# CREM (cAMP-responsive element modulator) in Homo sapiens

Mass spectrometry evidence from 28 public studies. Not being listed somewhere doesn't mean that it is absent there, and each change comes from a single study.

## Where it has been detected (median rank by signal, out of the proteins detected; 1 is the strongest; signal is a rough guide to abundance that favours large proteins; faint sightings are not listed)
  sperm | #2000 of 4500 (2 studies, 2000 to 2100)
  mature monocyte-derived dendritic cells (Homo sapiens with human herpesvirus 2) | #2100 of 3800 (1 study)
  monocyte-derived mature dendritic cells | #2400 of 3800 (1 study)
  testis | #2900 of 5700 (1 study)
  NT2-D1 cells | #2800 of 4800 (1 study)
  NCI-H2030 cells | #4100 of 6200 (1 study)
  embryonic stem cells | #4400 of 7200 (1 study)
  A375 cells | #4300 of 6200 (1 study)
  CD4+ T cells | #4900 of 7700 (1 study)
  Huh7 cells | #5300 of 8600 (2 studies, 3800 to 6900)
  LNCaP cells | #5400 of 8800 (1 study)
  RC-K8 cells | #5300 of 7800 (1 study)
  NCI-H660 cells | #5800 of 9500 (1 study)

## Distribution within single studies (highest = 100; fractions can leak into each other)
  HCC1419 cells 100, HCC1143 cells 97, BT-20 cells 67, HCC38 cells 64, down to T47D cells 34
  TALL-104 cells 100, KARPAS-45 cells 58, CCRF-SB cells 46, TMD5 cells 39, down to ALL-PO cells 11
  fractions of neural stem cells: nucleus 100, whole 27

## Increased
  hypoxia (1% O2, 1 week) vs normoxia (21% O2) — human HEK293 wild-type cells — 1.9-fold (n=3)
  day 1 vs day 0 of neuronal differentiation — H9 human embryonic stem cells differentiating into induced neurons by NGN2 induction — 1.5-fold (n=2)

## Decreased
  MERS-CoV infection (24 h) vs mock — human Huh7 hepatoma cells — 1.5-fold (n=3)
  CDS2 knockout vs control sgRNA — human NCI-H2030 lung cancer cells — 1.7-fold (n=4)

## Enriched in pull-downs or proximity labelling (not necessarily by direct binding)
  EdU-labelled nascent chromatin capture vs no-EdU control — EdU-labelled nascent chromatin captured by iPOC from human U2OS cells — 3.9-fold (n=6)

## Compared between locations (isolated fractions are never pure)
  nucleus vs cytosol, resting cells — Homo sapiens CD4+ T cells — 3.7-fold higher (n=3)
  nucleus vs whole cell input — human neural stem cells — 3.7-fold higher (n=4)
  nucleus vs cytosol — human neural stem cells — quantified only in nucleus (n=4)

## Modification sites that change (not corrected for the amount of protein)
  S129 phosphorylation (Q03060): 10% serum (10 min) vs untreated — human cardiac myocytes (HCM) in culture — 10-fold higher (n=4)
  S129 phosphorylation (Q03060): Salmonella infection (30 min) vs uninfected — human HCT116 cells — 1.7-fold lower (n=3)
  S129 phosphorylation (Q03060): 10% serum (10 min) vs untreated — human ML-1 cells — 4.2-fold higher (n=4)
  S129 phosphorylation (Q03060): vvDD-IL2 vaccinia virus infection vs mock — human PANC-1 pancreatic carcinoma cells — 2.2-fold higher (n=4)
  S129 phosphorylation (Q03060): copanlisib plus subasumstat (24 h) vs vehicle control (24 h) — human pancreatic ductal adenocarcinoma cells — 1.7-fold higher (n=3)
  S129 phosphorylation (Q03060): 4 days vs 0 min of differentiation — human pluripotent stem cells differentiating into cerebral organoids — 2-fold higher (n=4)
  S129 phosphorylation (Q03060): 8 days vs 0 min of differentiation — human pluripotent stem cells differentiating into cerebral organoids — 1.7-fold higher (n=4)
  S271 phosphorylation (Q03060): 30 min anti-IgM stimulation vs unstimulated, both with DMSO solvent — human BL-2 Burkitt lymphoma cells — 1.4-fold higher (n=2)
  S271 phosphorylation (Q03060): 10% serum (10 min) vs untreated — human BT-474 cells — 1.6-fold lower (n=4)
  S271 phosphorylation (Q03060): 10% serum (10 min) vs untreated — human DLD-1 cells — 5.3-fold lower (n=4)
  S274 phosphorylation (Q03060): 10% serum (10 min) vs untreated — human BT-474 cells — 63-fold higher (n=4)
  S274 phosphorylation (Q03060): semaglutide (100 nM) vs buffer with 10 mM glucose — human pancreatic islets from an organ donor — 5.1-fold higher (n=4)